# Homo sapiens GSTA2 – Glutathione S-transferase A2 [P09210]

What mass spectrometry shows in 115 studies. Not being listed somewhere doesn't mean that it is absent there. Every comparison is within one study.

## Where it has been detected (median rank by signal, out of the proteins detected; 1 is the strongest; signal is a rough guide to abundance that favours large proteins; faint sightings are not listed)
* hepatocyte-like cells: rank 7 of 3300 (1 study)
* air-liquid interface bronchial epithelial cultures (Homo sapiens with Rhinovirus C): rank 11 of 1900 (1 study)
* upper respiratory tract swabs (Homo sapiens with Severe acute respiratory syndrome coronavirus 2): rank 11 of 1200 (1 study)
* duodenum: rank 20 of 1500 (1 study)
* hepatic progenitor cells: rank 34 of 3400 (1 study)
* bile: rank 34 of 2000 (2 studies, 23 to 44)
* primary hepatocytes: rank 60 of 4900 (3 studies, 1 to 87)
* liver: rank 62 of 4800 (16 studies, middle half 41 to 230)
* pancreas: rank 66 of 3600 (6 studies, 44 to 1300)
* small airway: rank 59 of 2600 (1 study)
* honeycomb cyst airway: rank 78 of 3500 (1 study)
* pancreatic islets: rank 97 of 4700 (3 studies, 95 to 180)
* nasal secretions: rank 59 of 1400 (1 study)
* induced hepatocytes: rank 150 of 5900 (1 study)
* jejunum: rank 27 of 160 (1 study)
* HepaRG cells: rank 120 of 2200 (3 studies, 86 to 270)
* hepatocytes: rank 160 of 3400 (6 studies, 19 to 450)
* hepatocyte spheroids: rank 170 of 3400 (2 studies, 84 to 250)
* Huh1 cells: rank 240 of 5900 (2 studies, 230 to 250)
* thrombus: rank 150 of 2300 (1 study)
* choroid plexus organoids: rank 290 of 6300 (1 study)
* kidney tubules: rank 280 of 5000 (1 study)
* metastatic pancreatic ductal adenocarcinoma tumor: rank 470 of 7000 (1 study)
* urine: rank 270 of 2000 (7 studies, 170 to 1300)
* tear fluid: rank 380 of 3000 (5 studies, 96 to 1700)
* kidney: rank 350 of 2500 (5 studies, 110 to 1200)
* nasal epithelium ALI culture: rank 480 of 4300 (1 study)
* bile duct: rank 220 of 880 (1 study)
* nasal epithelium ALI culture (Homo sapiens with Severe acute respiratory syndrome coronavirus 2): rank 490 of 4300 (1 study)
* exocrine pancreas parenchyma: rank 380 of 2500 (1 study)
* pancreatic stroma: rank 580 of 5300 (1 study)
* Caco-2 cells: rank 620 of 5200 (5 studies, 2 to 2200)
* pancreatic β-like cell spheroids: rank 450 of 2400 (1 study)
* jejunal enterocytes: rank 800 of 6200 (1 study)
* testis: rank 740 of 3900 (2 studies, 210 to 1300)
* kidney cortex: rank 990 of 4600 (2 studies, 520 to 1500)
* terminal ileum: rank 710 of 1500 (1 study)
* liver metastasis: rank 1600 of 7000 (1 study)
* exocrine pancreas: rank 1700 of 5800 (2 studies, 16 to 3400)
* iPSC-derived cardiomyocytes: rank 1900 of 6400 (2 studies, 760 to 2900)
* myocardium: rank 1800 of 6000 (1 study)
* epithelium overlying fibroblastic foci: rank 1500 of 2500 (1 study)
* Caco-2 cells (Homo sapiens with Severe acute respiratory syndrome coronavirus 2): rank 2100 of 5200 (3 studies, 1900 to 3300)
* bronchial epithelial cells: rank 2000 of 3700 (1 study)
* colon mucosa: rank 2200 of 4200 (1 study)
* Huh7 xenograft tumor (Homo sapiens with Mus musculus): rank 2500 of 4400 (1 study)
* Huh7 cells (Homo sapiens with MERS coronavirus): rank 3200 of 6900 (1 study)
* kidney tubulointerstitium: rank 3200 of 6800 (1 study)
* cardiac organoids: rank 2300 of 3400 (1 study)
* jejunal mucosa: rank 3200 of 6400 (1 study)
* Huh7 cells (Homo sapiens with SARS coronavirus): rank 3200 of 6500 (1 study)
* thoracic aorta: rank 3500 of 6800 (1 study)
* lung: rank 3400 of 5900 (2 studies, 1200 to 5700)
* intestinal organoid monolayers (Homo sapiens with microbial community): rank 4200 of 6300 (1 study)

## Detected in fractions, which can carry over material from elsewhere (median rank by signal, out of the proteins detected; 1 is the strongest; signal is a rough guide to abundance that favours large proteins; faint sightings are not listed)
* HepaRG cells, culture medium: rank 3 of 640 (1 study)
* liver, RIPA-soluble fraction: rank 12 of 2200 (1 study)
* primary hepatocytes, culture medium: rank 13 of 870 (1 study)
* liver, microsomes: rank 36 of 3800 (1 study)
* bronchoalveolar lavage fluid, depleted of abundant proteins: rank 22 of 720 (1 study)
* liver, RIPA-insoluble fraction: rank 70 of 1600 (1 study)
* urine, extracellular vesicles: rank 85 of 1700 (5 studies, 20 to 410)
* liver, S9 fraction: rank 160 of 850 (1 study)
* liver, low-speed pellet: rank 340 of 3600 (1 study)
* Caco-2 cells, culture medium: rank 610 of 2200 (1 study)
* amniotic fluid, extracellular vesicles: rank 880 of 4100 (2 studies, 510 to 1300)

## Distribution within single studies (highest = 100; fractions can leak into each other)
* HuH-1 cells 100, HuH-6 cells 10, Huh7 cells 1
* HuH-1 cells 100, Huh-6 cells 10, Huh7 cells 1

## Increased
* induced hepatocytes vs iPSCs, both control [induced hepatocytes differentiated from human iPSCs in culture vs human induced pluripotent stem cells]: 2.6-fold (n=5)
* basal-out suspension culture vs Matrigel culture, both in differentiation medium for 6 days [human jejunal enteroids derived from adult stem cells]: quantified only in Basal-out enteroids (n=4)
* apical-out suspension culture vs Matrigel culture, both in differentiation medium for 6 days [human jejunal enteroids derived from adult stem cells]: quantified only in Apical-out enteroids (n=4)

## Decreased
* term vs second trimester gestation [extracellular vesicles isolated from human amniotic fluid]: 8.3-fold (n=6)
* neoplastic parenchyma vs histologically healthy acinar parenchyma [microdissected parenchymal regions of pancreas from pancreatic ductal adenocarcinoma patients]: 12-fold (n=9)
* high-dose deoxynivalenol vs DMSO vehicle [differentiated human HepaRG hepatocyte-like cells]: 1.6-fold (n=4)
* HNF4A DNA-binding domain deletion vs wild type, at day 9 [hepatic progenitor cells (day 9 of differentiation) derived from human embryonic stem cells]: 1.9-fold (n=4)
* HNF4A DNA-binding domain deletion vs wild type, at day 16 [immature hepatocytes (day 16 of differentiation) derived from human embryonic stem cells]: 3-fold (n=4)
* two weeks vs one week in culture, untreated [3D spheroids of primary human hepatocytes]: 1.6-fold (n=3)
* day 60 vs day 5 of maturation, wild type [human iPSC-derived cardiomyocytes]: 15-fold (n=3)
* day 60 vs day 5 of maturation, cTnC D65A mutant [human iPSC-derived cardiomyocytes]: 52-fold (n=3)
* diabetic kidney disease vs non-diseased kidney [formalin-fixed paraffin-embedded kidney explant tissue from humans]: 1.6-fold (n=5)
* hepatocellular carcinoma tumor vs adjacent non-tumor tissue [liver tissue from patients with hepatocellular carcinoma]: 5.2-fold (n=124)
* hepatocellular carcinoma tumor vs matched adjacent non-tumor tissue [liver tissue of hepatocellular carcinoma patients]: 4.1-fold (n=8)
* lymphocyte-rich hepatocellular carcinoma vs adjacent normal tissue [formalin-fixed paraffin-embedded liver tissue from patients with hepatocellular carcinoma]: 3.6-fold (n=13)
* hepatocellular carcinoma tumor vs adjacent non-tumorous liver [immune cell-depleted cell pellets (tumor, hepatocyte and stromal cells) from liver tissue of patients with hepatocellular carcinoma]: 5.2-fold (n=29)
* severe alcohol-related hepatitis vs healthy liver [RIPA-soluble protein fraction of human liver tissue]: 27-fold (n=11)
* alcohol-related cirrhosis vs healthy liver [RIPA-soluble protein fraction of human liver tissue]: 2.5-fold (n=11)
* severe alcohol-related hepatitis vs alcohol-related cirrhosis [RIPA-soluble protein fraction of human liver tissue]: 10-fold (n=12)
* severe alcohol-related hepatitis vs healthy liver [RIPA-insoluble protein fraction of human liver tissue]: 12-fold (n=11)
* severe alcohol-related hepatitis vs alcohol-related cirrhosis [RIPA-insoluble protein fraction of human liver tissue]: 5.6-fold (n=11)
* IFN-γ (24 h) vs no IFN-γ, both with negative control siRNA [human NCI-H1944 lung adenocarcinoma cells]: 1.4-fold (n=3)
* acinar cell carcinoma vs normal [formalin-fixed paraffin-embedded pancreas tissue from people]: 5.1-fold (n=9)
* pancreatoblastoma vs normal [formalin-fixed paraffin-embedded pancreas tissue from people]: 51-fold (n=9)
* pancreatic ductal adenocarcinoma vs normal [formalin-fixed paraffin-embedded pancreas tissue from people]: 130-fold (n=9)
* Sertoli cell only syndrome vs obstructive azoospermia with normal spermatogenesis [formalin-fixed paraffin-embedded testis biopsies from men with azoospermia]: 1.9-fold (n=9)
* CKD stage 3 vs healthy controls [urine of adult people]: 3.5-fold (n=6)
* CKD stage 5 vs healthy controls [urine of adult people]: 12-fold (n=6)
* CKD stage 5 vs CKD stage 1 [urine of adult people]: 8.1-fold (n=9)

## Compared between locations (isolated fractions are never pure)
* FOXJ1-positive vs FOXJ1-negative epithelium [laser-microdissected epithelial cells from human fallopian tube lesions and high-grade serous carcinoma]: 3.9-fold higher (n=25)
* islets vs exocrine tissue, non-pregnant [Homo sapiens]: 5.6-fold lower (n=6)

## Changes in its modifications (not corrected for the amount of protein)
* Y147 phosphorylation (P09210): pancreatic tumor vs non-tumor tissue [human pancreatic tissue]: 5-fold lower (n=15)